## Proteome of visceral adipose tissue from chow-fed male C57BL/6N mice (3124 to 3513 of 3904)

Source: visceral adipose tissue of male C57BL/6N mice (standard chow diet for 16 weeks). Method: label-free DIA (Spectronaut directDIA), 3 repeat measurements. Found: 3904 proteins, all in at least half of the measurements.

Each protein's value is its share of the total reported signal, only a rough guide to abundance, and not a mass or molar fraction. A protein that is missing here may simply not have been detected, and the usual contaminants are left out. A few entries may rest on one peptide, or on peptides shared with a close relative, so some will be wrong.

L-serine dehydratase/L-threonine deaminase (Sds): 12 ppm, found in 2 of 3; H/ACA ribonucleoprotein complex subunit 2 (Nhp2): 12 ppm; Zinc fingers and homeoboxes protein 2 (Zhx2): 12 ppm; [Pyruvate dehydrogenase (acetyl-transferring)] kinase isozyme 1, mitochondrial (Pdk1): 12 ppm, found in 2 of 3; ADP-ribosylation factor-like protein 2 (Arl2): 12 ppm; BMP-2-inducible protein kinase (Bmp2k): 12 ppm, found in 2 of 3; Receptor-type tyrosine-protein phosphatase gamma (Ptprg): 12 ppm; Large ribosomal subunit protein uL16 (Rpl10): 12 ppm, found in 2 of 3; Ethanolaminephosphotransferase 1 (Selenoi): 12 ppm; Cytosolic 5'-nucleotidase 3A (Nt5c3a): 12 ppm; Beta-arrestin-1 (Arrb1): 12 ppm; Protein kinase C alpha type (Prkca): 12 ppm; Testis-expressed protein 264 homolog (Tex264): 12 ppm; Aminoacylase-1 (Acy1): 12 ppm; BCAS3 microtubule associated cell migration factor (Bcas3): 12 ppm; SAM and SH3 domain-containing protein 1 (Sash1): 12 ppm; CTP synthase 2 (Ctps2): 12 ppm; Reticulocalbin-3 (Rcn3): 12 ppm; Lysosome membrane protein 2 (Scarb2): 12 ppm, found in 2 of 3; Phytanoyl-CoA dioxygenase domain-containing protein 1 (Phyhd1): 12 ppm; TBC1 domain family member 13 (Tbc1d13): 12 ppm; Low affinity immunoglobulin gamma Fc region receptor II (Fcgr2): 12 ppm.
Dephospho-CoA kinase domain-containing protein (Dcakd): 12 ppm, found in 2 of 3; Thy-1 membrane glycoprotein (Thy1): 12 ppm; Protein O-GlcNAcase (Oga): 12 ppm, found in 2 of 3; Ras GTPase-activating protein 3 (Rasa3): 12 ppm; DISP complex protein LRCH3 (Lrch3): 12 ppm; PITH domain-containing protein 1 (Pithd1): 12 ppm, found in 2 of 3; Neural cell adhesion molecule 1 (Ncam1): 12 ppm; Roundabout homolog 4 (Robo4): 12 ppm; E3 ubiquitin-protein ligase MIB1 (Mib1): 12 ppm; Protein tyrosine phosphatase type IVA 2 (Ptp4a2): 12 ppm, found in 2 of 3; WD40 repeat-containing protein SMU1 (Smu1): 12 ppm; Plasminogen receptor (KT) (Plgrkt): 12 ppm; Vesicle transport protein SFT2B (Sft2d2): 12 ppm; Protein FRG1 (Frg1): 12 ppm, found in 2 of 3; Leucine-rich repeat-containing protein 57 (Lrrc57): 12 ppm, found in 2 of 3; Lysophospholipid acyltransferase 5 (Lpcat3): 12 ppm; Coiled-coil domain-containing protein 102A (Ccdc102a): 12 ppm; Syntaxin-binding protein 1 (Stxbp1): 12 ppm; Rho GTPase-activating protein 25 (Arhgap25): 12 ppm; Cyclin-G-associated kinase (Gak): 11 ppm; Transketolase-like protein 2 (Tktl2): 11 ppm; NADH dehydrogenase [ubiquinone] iron-sulfur protein 6, mitochondrial (Ndufs6): 11 ppm.
MICOS complex subunit Mic27 (Apool): 11 ppm; Unconventional myosin-Ie (Myo1e): 11 ppm; SH3 and PX domain-containing protein 2A (Sh3pxd2a): 11 ppm; Large ribosomal subunit protein uL3-like (Rpl3l): 11 ppm; Acyl-CoA-binding domain-containing protein 7 (Acbd7): 11 ppm; Peptidyl-prolyl cis-trans isomerase G (Ppig): 11 ppm; Sperm acrosome membrane-associated protein 3 (Spaca3): 11 ppm, found in 2 of 3; Cysteine--tRNA ligase, cytoplasmic (Cars1): 11 ppm; Protein unc-119 homolog A (Unc119): 11 ppm; Heat shock protein beta-7 (Hspb7): 11 ppm; Serine/threonine-protein kinase N1 (Pkn1): 11 ppm; Plasmalemma vesicle-associated protein (Plvap): 11 ppm; Signal transducing adapter molecule 1 (Stam): 11 ppm; Tubulin beta-1 chain (Tubb1): 11 ppm; Acyl-CoA desaturase 1 (Scd1): 11 ppm; Nucleoporin Nup43 (Nup43): 11 ppm, found in 2 of 3; Ribosome-recycling factor, mitochondrial (Mrrf): 11 ppm; Syntaxin-6 (Stx6): 11 ppm, found in 2 of 3; Small ribosomal subunit protein mS39 (Ptcd3): 11 ppm, found in 2 of 3; Signal transducer and activator of transcription 3 (Stat3): 11 ppm, found in 2 of 3; Rho-related GTP-binding protein RhoG (Rhog): 11 ppm; Transducin-like enhancer protein 3 (Tle3): 11 ppm.
Caspase-7 (Casp7): 11 ppm; Myosin-7 (Myh7): 11 ppm, found in 2 of 3; Aldo-keto reductase family 1 member D1 (Akr1d1): 11 ppm, found in 2 of 3; Fatty acid-binding protein, intestinal (Fabp2): 11 ppm; Signal peptide peptidase (Hm13): 11 ppm; 1-phosphatidylinositol 4,5-bisphosphate phosphodiesterase gamma-1 (Plcg1): 11 ppm; Guanylate cyclase soluble subunit beta-1 (Gucy1b1): 11 ppm; High affinity cAMP-specific and IBMX-insensitive 3',5'-cyclic phosphodiesterase 8A (Pde8a): 11 ppm, found in 2 of 3; Conserved oligomeric Golgi complex subunit 5 (Cog5): 11 ppm, found in 2 of 3; Astrocytic phosphoprotein PEA-15 (Pea15): 11 ppm; CDK5 regulatory subunit-associated protein 3 (Cdk5rap3): 11 ppm; Integrin beta-2 (Itgb2): 11 ppm; [F-actin]-monooxygenase MICAL3 (Mical3): 11 ppm; Tetratricopeptide repeat protein 7B (Ttc7b): 11 ppm, found in 2 of 3; Small ribosomal subunit protein uS9m (Mrps9): 11 ppm; Regulator of cell cycle RGCC (Rgcc): 11 ppm, found in 2 of 3; Riboflavin kinase (Rfk): 11 ppm, found in 2 of 3; UBX domain-containing protein 6 (Ubxn6): 11 ppm, found in 2 of 3; Phosphoacetylglucosamine mutase (Pgm3): 11 ppm; DnaJ homolog subfamily C member 2 (Dnajc2): 11 ppm; Polyribonucleotide nucleotidyltransferase 1, mitochondrial (Pnpt1): 11 ppm, found in 2 of 3; Exocyst complex component 8 (Exoc8): 11 ppm.
Ubiquitin carboxyl-terminal hydrolase 8 (Usp8): 11 ppm; Matrix remodeling-associated protein 8 (Mxra8): 11 ppm; RNA-binding protein Nova-1 (Nova1): 11 ppm; RNA-binding protein 26 (Rbm26): 11 ppm, found in 2 of 3; Trafficking protein particle complex subunit 9 (Trappc9): 11 ppm; Target of Myb1 membrane trafficking protein (Tom1): 11 ppm; Tryptase beta-2 (Tpsb2): 11 ppm; Rab GTPase-binding effector protein 2 (Rabep2): 11 ppm; Eukaryotic translation initiation factor 4 gamma 2 (Eif4g2): 11 ppm; ATP synthase mitochondrial F1 complex assembly factor 2 (Atpaf2): 11 ppm; WASH complex subunit 2 (Washc2): 11 ppm; Fas apoptotic inhibitory molecule 1 (Faim): 11 ppm; GTPase-activating protein and VPS9 domain-containing protein 1 (Gapvd1): 11 ppm, found in 2 of 3; Apoptosis regulator BAX (Bax): 11 ppm; Ribonucleoside-diphosphate reductase subunit M2 B (Rrm2b): 11 ppm; Lipoyl synthase, mitochondrial (Lias): 11 ppm, found in 2 of 3; Excitatory amino acid transporter 1 (Slc1a3): 11 ppm, found in 2 of 3; Macrophage colony-stimulating factor 1 receptor (Csf1r): 11 ppm, found in 2 of 3; Developmentally-regulated GTP-binding protein 2 (Drg2): 11 ppm, found in 2 of 3; Signal recognition particle receptor subunit beta (Srprb): 10 ppm; Protein pelota homolog (Pelo): 10 ppm; Nuclear pore complex protein Nup214 (Nup214): 10 ppm.
Fibrillin-2 (Fbn2): 10 ppm, found in 2 of 3; NAD(P)H dehydrogenase [quinone] 1 (Nqo1): 10 ppm, found in 2 of 3; Nuclear respiratory factor 1 (Nrf1): 10 ppm; Myocardial zonula adherens protein (Myzap): 10 ppm; Receptor-type tyrosine-protein phosphatase zeta (Ptprz1): 10 ppm, found in 2 of 3; Transmembrane protein 65 (Tmem65): 10 ppm, found in 2 of 3; Protein misato homolog 1 (Msto1): 10 ppm; Spliceosome-associated protein CWC27 homolog (Cwc27): 10 ppm, found in 2 of 3; WD repeat-containing protein 26 (Wdr26): 10 ppm; Dystonin (Dst): 10 ppm; Phosphatidylinositol transfer protein alpha isoform (Pitpna): 10 ppm; TSC22 domain family protein 2 (Tsc22d2): 10 ppm; (E3-independent) E2 ubiquitin-conjugating enzyme UBE2O (Ube2o): 10 ppm; Ubiquitin-like modifier-activating enzyme 6 (Uba6): 10 ppm; RCC1 and BTB domain-containing protein 2 (Rcbtb2): 10 ppm; Filamin-binding LIM protein 1 (Fblim1): 10 ppm; NAD-dependent protein deacetylase sirtuin-2 (Sirt2): 10 ppm, found in 2 of 3; Rho GTPase-activating protein 18 (Arhgap18): 10 ppm; Peroxisomal coenzyme A diphosphatase NUDT7 (Nudt7): 10 ppm; Opioid growth factor receptor (Ogfr): 10 ppm; Proteasome adapter and scaffold protein ECM29 (Ecpas): 10 ppm, found in 2 of 3; Dual 3',5'-cyclic-AMP and -GMP phosphodiesterase 11A (Pde11a): 10 ppm, found in 2 of 3.
ER membrane protein complex subunit 3 (Emc3): 10 ppm, found in 2 of 3; Ragulator complex protein LAMTOR2 (Lamtor2): 10 ppm; Centrin-1 (Cetn1): 10 ppm; RanBP-type and C3HC4-type zinc finger-containing protein 1 (Rbck1): 10 ppm; Anthrax toxin receptor 2 (Antxr2): 10 ppm; Trimethyllysine dioxygenase, mitochondrial (Tmlhe): 10 ppm; Gamma-taxilin (Txlng): 10 ppm; FUN14 domain-containing protein 2 (Fundc2): 10 ppm, found in 2 of 3; Proteasome subunit beta type-8 (Psmb8): 10 ppm; Pre-mRNA-processing-splicing factor 8 (Prpf8): 10 ppm; Calponin-2 (Cnn2): 10 ppm; 2-hydroxyacyl-CoA lyase 2 (Ilvbl): 10 ppm, found in 2 of 3; Elongator complex protein 1 (Elp1): 10 ppm, found in 2 of 3; Vacuolar fusion protein CCZ1 homolog (Ccz1): 10 ppm, found in 2 of 3; Glutathione S-transferase theta-3 (Gstt3): 10 ppm; Nucleolar protein 3 (Nol3): 10 ppm; Zinc finger CCCH domain-containing protein 4 (Zc3h4): 10 ppm; Cytoplasmic FMR1-interacting protein 1 (Cyfip1): 10 ppm; Dystrobrevin alpha (Dtna): 10 ppm; Prostacyclin synthase (Ptgis): 10 ppm; Syntenin-1 (Sdcbp): 9.9 ppm; C-type lectin domain family 10 member A (Clec10a): 9.9 ppm.
Protein RER1 (Rer1): 9.9 ppm; Solute carrier family 35 member F6 (Slc35f6): 9.9 ppm; WD repeat-containing protein 13 (Wdr13): 9.9 ppm; Peptidyl-tRNA hydrolase 2, mitochondrial (Ptrh2): 9.8 ppm; Alpha-crystallin B chain (Cryab): 9.8 ppm; Growth arrest-specific protein 7 (Gas7): 9.8 ppm; NADH-ubiquinone oxidoreductase chain 3 (mt-Nd3): 9.8 ppm; B-cell lymphoma/leukemia 10 (Bcl10): 9.8 ppm; Arylamine N-acetyltransferase 2 (Nat2): 9.8 ppm, found in 2 of 3; Nucleotide exchange factor SIL1 (Sil1): 9.7 ppm, found in 2 of 3; Synaptopodin (Synpo): 9.7 ppm, found in 2 of 3; Lymphatic vessel endothelial hyaluronic acid receptor 1 (Lyve1): 9.7 ppm, found in 2 of 3; Follistatin-related protein 1 (Fstl1): 9.7 ppm; Nucleolar protein 58 (Nop58): 9.7 ppm; Melanoma inhibitory activity protein 2 (Mia2): 9.7 ppm, found in 2 of 3; Peroxisomal carnitine O-octanoyltransferase (Crot): 9.7 ppm; N-acyl-phosphatidylethanolamine-hydrolyzing phospholipase D (Napepld): 9.7 ppm, found in 2 of 3; Galectin-12 (Lgals12): 9.6 ppm; Beta-galactosidase (Glb1): 9.6 ppm, found in 2 of 3; Synapsin-2 (Syn2): 9.6 ppm; Endoplasmic reticulum membrane protein complex subunit 7 (Emc7): 9.6 ppm; Bcl2-associated agonist of cell death (Bad): 9.6 ppm, found in 2 of 3.
Shiftless antiviral inhibitor of ribosomal frameshifting protein homolog (Shfl): 9.6 ppm; Major prion protein (Prnp): 9.6 ppm; Acyl-CoA-binding domain-containing protein 5 (Acbd5): 9.6 ppm; Cleavage and polyadenylation specificity factor subunit 3 (Cpsf3): 9.6 ppm, found in 2 of 3; Gigaxonin (Gan): 9.6 ppm; Nitric oxide synthase-interacting protein (Nosip): 9.6 ppm; Serine/threonine-protein kinase TAO2 (Taok2): 9.5 ppm; Myoglobin (Mb): 9.5 ppm; Myomesin-1 (Myom1): 9.5 ppm; Ryanodine receptor 1 (Ryr1): 9.5 ppm, found in 2 of 3; Parathymosin (Ptms): 9.5 ppm, found in 2 of 3; Dickkopf-related protein 2 (Dkk2): 9.5 ppm, found in 2 of 3; Amine oxidase [flavin-containing] B (Maob): 9.5 ppm; E3 ubiquitin-protein ligase RLIM (Rlim): 9.5 ppm; Sorting nexin-15 (Snx15): 9.4 ppm, found in 2 of 3; Integrin beta-4 (Itgb4): 9.4 ppm; Inosine-5'-monophosphate dehydrogenase 1 (Impdh1): 9.4 ppm; Calcium/calmodulin-dependent protein kinase type II subunit gamma (Camk2g): 9.4 ppm; Cytochrome P450 4B1 (Cyp4b1): 9.4 ppm; Filamin A-interacting protein 1-like (Filip1l): 9.4 ppm; Ufm1-specific protease 2 (Ufsp2): 9.4 ppm; Small nuclear ribonucleoprotein F (Snrpf): 9.4 ppm.
Nicotinamide/nicotinic acid mononucleotide adenylyltransferase 3 (Nmnat3): 9.4 ppm, found in 2 of 3; Acireductone dioxygenase (Adi1): 9.3 ppm, found in 2 of 3; Myosin light chain kinase 3 (Mylk3): 9.3 ppm; 8-oxo-dGDP phosphatase NUDT18 (Nudt18): 9.3 ppm; Zinc finger protein ZPR1 (Zpr1): 9.3 ppm; Mitochondrial Rho GTPase 1 (Rhot1): 9.3 ppm, found in 2 of 3; Metallothionein-2 (Mt2): 9.3 ppm; Apoptosis-associated speck-like protein containing a CARD (Pycard): 9.3 ppm; Regulator of G-protein signaling 10 (Rgs10): 9.3 ppm; Ankycorbin (Rai14): 9.3 ppm; TIP41-like protein (Tiprl): 9.3 ppm; Vacuolar protein sorting-associated protein 28 homolog (Vps28): 9.3 ppm; RNA-binding protein Ro60 (RO60): 9.3 ppm, found in 2 of 3; Vacuolar-sorting protein SNF8 (Snf8): 9.3 ppm; sn-1-specific diacylglycerol lipase ABHD11 (Abhd11): 9.3 ppm, found in 2 of 3; Arginine/serine-rich coiled-coil protein 2 (Rsrc2): 9.2 ppm; Epidermal growth factor receptor kinase substrate 8-like protein 2 (Eps8l2): 9.2 ppm, found in 2 of 3; Dual specificity tyrosine-phosphorylation-regulated kinase 2 (Dyrk2): 9.2 ppm, found in 2 of 3; Protein PML (Pml): 9.2 ppm; Optineurin (Optn): 9.2 ppm; Protein PRRC2A (Prrc2a): 9.2 ppm, found in 2 of 3; Uridine 5'-monophosphate synthase (Umps): 9.2 ppm.
Cytochrome c oxidase assembly factor 3 homolog, mitochondrial (Coa3): 9.2 ppm; Serine/threonine-protein kinase N2 (Pkn2): 9.2 ppm; E3 ubiquitin-protein ligase TRIM23 (Trim23): 9.1 ppm, found in 2 of 3; Mitochondrial disaggregase (Clpb): 9.1 ppm; Very low-density lipoprotein receptor (Vldlr): 9.1 ppm; Hippocalcin-like protein 1 (Hpcal1): 9.1 ppm; Nuclear pore complex protein Nup133 (Nup133): 9.1 ppm, found in 2 of 3; SPARC-like protein 1 (Sparcl1): 9.1 ppm, found in 2 of 3; BRISC and BRCA1-A complex member 2 (Babam2): 9.1 ppm; Ras-interacting protein 1 (Rasip1): 9.1 ppm; Methyltransferase HEMK2 (Hemk2): 9 ppm; Serine/threonine-protein kinase SIK2 (Sik2): 9 ppm, found in 2 of 3; Eosinophil peroxidase (Epx): 9 ppm; Phosphatidate cytidylyltransferase 2 (Cds2): 9 ppm; Proline-rich AKT1 substrate 1 (Akt1s1): 9 ppm, found in 2 of 3; GTP-binding protein 1 (Gtpbp1): 9 ppm, found in 2 of 3; Retinoid-binding protein 7 (Rbp7): 9 ppm; Ig kappa chain V-V region MOPC 149 (P01636): 9 ppm; UDP-N-acetylglucosamine--peptide N-acetylglucosaminyltransferase 110 kDa subunit (Ogt): 8.9 ppm; Seminal vesicle secretory protein 4 (Svs4): 8.9 ppm; Eukaryotic translation initiation factor 2 subunit 2 (Eif2s2): 8.9 ppm; Ras-related protein Rap-1b (Rap1b): 8.9 ppm.
Kinesin-like protein KIF1B (Kif1b): 8.9 ppm; Protein mono-ADP-ribosyltransferase PARP9 (Parp9): 8.8 ppm; Myocardin-related transcription factor B (Mrtfb): 8.8 ppm; Ataxin-2 (Atxn2): 8.8 ppm; Protein YIPF5 (Yipf5): 8.8 ppm, found in 2 of 3; Mitochondrial amidoxime-reducing component 1 (Mtarc1): 8.8 ppm; DNA topoisomerase 2-beta (Top2b): 8.8 ppm; CCR4-NOT transcription complex subunit 3 (Cnot3): 8.8 ppm; Phenylalanine-4-hydroxylase (Pah): 8.8 ppm, found in 2 of 3; Tyrosine-protein phosphatase non-receptor type 23 (Ptpn23): 8.8 ppm; Golgi phosphoprotein 3-like (Golph3l): 8.8 ppm; Coiled-coil and C2 domain-containing protein 1A (Cc2d1a): 8.7 ppm, found in 2 of 3; U4/U6 small nuclear ribonucleoprotein Prp31 (Prpf31): 8.7 ppm, found in 2 of 3; Fructose-2,6-bisphosphatase TIGAR (Tigar): 8.7 ppm; Triacylglycerol hydrolase DDHD2 (Ddhd2): 8.7 ppm, found in 2 of 3; Acyl-CoA synthetase short-chain family member 3, mitochondrial (Acss3): 8.6 ppm; U6 snRNA-associated Sm-like protein LSm5 (Lsm5): 8.6 ppm, found in 2 of 3; Dimethylglycine dehydrogenase, mitochondrial (Dmgdh): 8.6 ppm; RNA-binding protein 25 (Rbm25): 8.6 ppm; EF-hand domain-containing protein D1 (Efhd1): 8.6 ppm, found in 2 of 3; Acyl-protein thioesterase 2 (Lypla2): 8.6 ppm, found in 2 of 3; Switch-associated protein 70 (Swap70): 8.6 ppm.
Cell division cycle protein 16 homolog (Cdc16): 8.6 ppm; Calcium-binding protein 39 (Cab39): 8.6 ppm; Golgin subfamily A member 5 (Golga5): 8.6 ppm; Secernin-1 (Scrn1): 8.6 ppm; Lysosomal Pro-X carboxypeptidase (Prcp): 8.6 ppm, found in 2 of 3; Cilia- and flagella-associated protein 45 (Cfap45): 8.5 ppm; Delta(14)-sterol reductase LBR (Lbr): 8.5 ppm; Ubiquitin carboxyl-terminal hydrolase 16 (Usp16): 8.5 ppm; Metal transporter CNNM3 (Cnnm3): 8.5 ppm; Ras-related protein Rab-3A (Rab3a): 8.5 ppm; Nuclear inhibitor of protein phosphatase 1 (Ppp1r8): 8.4 ppm; Putative lipid scramblase CLPTM1 (Clptm1): 8.4 ppm; Islet cell autoantigen 1 (Ica1): 8.4 ppm, found in 2 of 3; E3 ubiquitin-protein ligase TRIM56 (Trim56): 8.4 ppm, found in 2 of 3; Sushi, von Willebrand factor type A, EGF and pentraxin domain-containing protein 1 (Svep1): 8.4 ppm; Homer protein homolog 3 (Homer3): 8.4 ppm; Cullin-3 (Cul3): 8.4 ppm; Carbonic anhydrase 6 (Ca6): 8.4 ppm; Splicing factor 3B subunit 6 (Sf3b6): 8.3 ppm, found in 2 of 3; 3-ketodihydrosphingosine reductase (Kdsr): 8.3 ppm; Protein TMED8 (Tmed8): 8.3 ppm; Autophagy protein 5 (Atg5): 8.3 ppm.
Eukaryotic translation initiation factor 3 subunit M (Eif3m): 8.3 ppm; Leukocyte surface antigen CD47 (Cd47): 8.3 ppm; WD repeat and FYVE domain-containing protein 2 (Wdfy2): 8.3 ppm, found in 2 of 3; General transcription factor IIF subunit 1 (Gtf2f1): 8.3 ppm; Caspase-9 (Casp9): 8.2 ppm, found in 2 of 3; Arfaptin-2 (Arfip2): 8.2 ppm; Transmembrane emp24 domain-containing protein 4 (Tmed4): 8.2 ppm; Immunoglobulin kappa chain variable 9-120 (Igkv9-120): 8.2 ppm; Transportin-2 (Tnpo2): 8.2 ppm, found in 2 of 3; Protein FAM234A (Fam234a): 8.2 ppm, found in 2 of 3; Protein FAM177A1 (Fam177a1): 8.1 ppm; NADH dehydrogenase [ubiquinone] 1 alpha subcomplex subunit 11 (Ndufa11): 8.1 ppm, found in 2 of 3; CD151 antigen (Cd151): 8.1 ppm; Neutral alpha-glucosidase C (Ganc): 8.1 ppm; Zinc finger CCHC domain-containing protein 8 (Zcchc8): 8.1 ppm, found in 2 of 3; CAAX prenyl protease 1 homolog (Zmpste24): 8.1 ppm; Golgi-associated plant pathogenesis-related protein 1 (Glipr2): 8.1 ppm; Bifunctional polynucleotide phosphatase/kinase (Pnkp): 8.1 ppm; Importin-4 (Ipo4): 8.1 ppm, found in 2 of 3; Interferon-activable protein 205-A (Ifi205a): 8.1 ppm; Ubiquitin-conjugating enzyme E2 G1 (Ube2g1): 8.1 ppm, found in 2 of 3; Tumor protein p63-regulated gene 1-like protein (Tprg1l): 8 ppm.
Ubiquitin carboxyl-terminal hydrolase 9X (Usp9x): 8 ppm; Dysbindin (Dtnbp1): 8 ppm; Coiled-coil domain-containing protein 91 (Ccdc91): 8 ppm; Surfeit locus protein 6 (Surf6): 8 ppm; ATP-dependent RNA helicase DDX25 (Ddx25): 8 ppm, found in 2 of 3; Phosphatidylcholine-sterol acyltransferase (Lcat): 8 ppm, found in 2 of 3; Epsin-2 (Epn2): 8 ppm; Chloride intracellular channel protein 5 (Clic5): 8 ppm; Fructose-1,6-bisphosphatase isozyme 2 (Fbp2): 8 ppm; Tyrosine-protein kinase Lyn (Lyn): 8 ppm; Nucleoporin Nup37 (Nup37): 8 ppm, found in 2 of 3; MOB kinase activator 1A (Mob1a): 7.9 ppm; Dihydrofolate reductase (Dhfr): 7.9 ppm, found in 2 of 3; Casein kinase II subunit beta (Csnk2b): 7.9 ppm; 26S proteasome non-ATPase regulatory subunit 7 (Psmd7): 7.9 ppm; V-type proton ATPase subunit D (Atp6v1d): 7.9 ppm, found in 2 of 3; Eukaryotic translation initiation factor 1b (Eif1b): 7.9 ppm, found in 2 of 3; Mitochondrial import receptor subunit TOM40 homolog (Tomm40): 7.8 ppm, found in 2 of 3; Transducin beta-like protein 2 (Tbl2): 7.8 ppm; ATP synthase mitochondrial F1 complex assembly factor 1 (Atpaf1): 7.8 ppm, found in 2 of 3; Periodic tryptophan protein 1 homolog (Pwp1): 7.8 ppm, found in 2 of 3; Phosphoinositide 3-kinase regulatory subunit 4 (Pik3r4): 7.8 ppm, found in 2 of 3.
Ubiquitin conjugation factor E4 B (Ube4b): 7.8 ppm, found in 2 of 3; Luc7-like protein 3 (Luc7l3): 7.8 ppm; Zinc finger C3HC-type protein 1 (Zc3hc1): 7.8 ppm; Aldehyde dehydrogenase family 16 member A1 (Aldh16a1): 7.8 ppm; TRPM8 channel-associated factor 2 (Tcaf2): 7.7 ppm, found in 2 of 3; Oxidoreductase NAD-binding domain-containing protein 1 (Oxnad1): 7.7 ppm, found in 2 of 3; Acetyl-CoA carboxylase 2 (Acacb): 7.7 ppm; Protein eva-1 homolog B (Eva1b): 7.7 ppm, found in 2 of 3; Transmembrane emp24 domain-containing protein 9 (Tmed9): 7.7 ppm; Histone-arginine methyltransferase CARM1 (Carm1): 7.7 ppm, found in 2 of 3; Serine protease inhibitor A3C (Serpina3c): 7.7 ppm, found in 2 of 3; G protein-regulated inducer of neurite outgrowth 3 (Gprin3): 7.7 ppm; Calcium-activated chloride channel regulator 3A-1 (Clca3a1): 7.7 ppm, found in 2 of 3; Protein mono-ADP-ribosyltransferase PARP10 (Parp10): 7.7 ppm; Receptor-interacting serine/threonine-protein kinase 1 (Ripk1): 7.6 ppm; Protein FAM98B (Fam98b): 7.6 ppm, found in 2 of 3; Angiomotin-like protein 1 (Amotl1): 7.6 ppm, found in 2 of 3; WD repeat-containing protein 5 (Wdr5): 7.6 ppm, found in 2 of 3; Caspase-3 (Casp3): 7.5 ppm, found in 2 of 3; Metastasis-associated protein MTA1 (Mta1): 7.5 ppm, found in 2 of 3; Conserved oligomeric Golgi complex subunit 2 (Cog2): 7.5 ppm, found in 2 of 3; CTTNBP2 N-terminal-like protein (Cttnbp2nl): 7.5 ppm.
DDRGK domain-containing protein 1 (Ddrgk1): 7.5 ppm, found in 2 of 3; NADH dehydrogenase [ubiquinone] 1 alpha subcomplex assembly factor 3 (Ndufaf3): 7.5 ppm; ADP-ribosylation factor-like protein 6-interacting protein 1 (Arl6ip1): 7.5 ppm; Ketosamine-3-kinase (Fn3krp): 7.5 ppm, found in 2 of 3; Alpha-L-iduronidase (Idua): 7.5 ppm, found in 2 of 3; GPI-anchor transamidase component PIGS (Pigs): 7.5 ppm, found in 2 of 3; Sphingosine-1-phosphate lyase 1 (Sgpl1): 7.5 ppm; Protein MEMO1 (Memo1): 7.4 ppm; Large ribosomal subunit protein mL53 (Mrpl53): 7.4 ppm; Zinc finger E-box-binding homeobox 2 (Zeb2): 7.4 ppm; Large ribosomal subunit protein mL46 (Mrpl46): 7.4 ppm; Lysosomal acid glucosylceramidase (Gba1): 7.4 ppm, found in 2 of 3; Vacuolar protein sorting-associated protein 37B (Vps37b): 7.4 ppm, found in 2 of 3; Large ribosomal subunit protein eL20 (Rpl18a): 7.4 ppm; ATP-dependent translocase ABCB1 (Abcb1b): 7.4 ppm, found in 2 of 3; E3 ubiquitin/ISG15 ligase TRIM25 (Trim25): 7.4 ppm, found in 2 of 3; Cytoskeleton-associated protein 4 (Ckap4): 7.3 ppm; SHC-transforming protein 1 (Shc1): 7.3 ppm, found in 2 of 3; Transmembrane protein 33 (Tmem33): 7.3 ppm, found in 2 of 3; MARCKS-related protein (Marcksl1): 7.3 ppm; Cell death regulator Aven (Aven): 7.3 ppm, found in 2 of 3; Haloacid dehalogenase-like hydrolase domain-containing protein 3 (Hdhd3): 7.3 ppm, found in 2 of 3.
Rab9 effector protein with kelch motifs (Rabepk): 7.3 ppm, found in 2 of 3; RNA polymerase II subunit A C-terminal domain phosphatase SSU72 (Ssu72): 7.3 ppm; TBC1 domain family member 4 (Tbc1d4): 7.3 ppm; Junction-mediating and -regulatory protein (Jmy): 7.3 ppm, found in 2 of 3; CTP synthase 1 (Ctps1): 7.3 ppm, found in 2 of 3; 5'-3' exoribonuclease 2 (Xrn2): 7.3 ppm, found in 2 of 3; Vacuolar ATPase assembly protein VMA22 (Vma22): 7.2 ppm; SUN domain-containing protein 2 (Sun2): 7.2 ppm; Ectonucleotide pyrophosphatase/phosphodiesterase family member 3 (Enpp3): 7.2 ppm, found in 2 of 3; Rabankyrin-5 (Ankfy1): 7.2 ppm; Sodium/hydrogen exchanger 6 (Slc9a6): 7.2 ppm; Protein NDRG3 (Ndrg3): 7.2 ppm, found in 2 of 3; Chromodomain-helicase-DNA-binding protein 4 (Chd4): 7.2 ppm, found in 2 of 3; Caskin-2 (Caskin2): 7.2 ppm, found in 2 of 3; Protein XRP2 (Rp2): 7.2 ppm, found in 2 of 3; Pre-B-cell leukemia transcription factor-interacting protein 1 (Pbxip1): 7.2 ppm, found in 2 of 3.